**Arabidopsis thaliana NET3A – Protein NETWORKED 3A**

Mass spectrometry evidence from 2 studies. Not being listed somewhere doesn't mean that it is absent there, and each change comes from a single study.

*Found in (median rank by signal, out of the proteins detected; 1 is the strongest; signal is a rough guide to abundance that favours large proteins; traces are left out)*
seed [#3100 of 7800 (1 study)]

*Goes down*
seeds of Arabidopsis thaliana accession Col-0; imbibed (48 h) vs after-ripened seeds, monosomal fraction: quantified only in Col AR mono (n=3)
seeds of Arabidopsis thaliana accession Col-0; imbibed (48 h) vs freshly harvested seeds, polysomal fraction: quantified only in Col FH poly (n=3)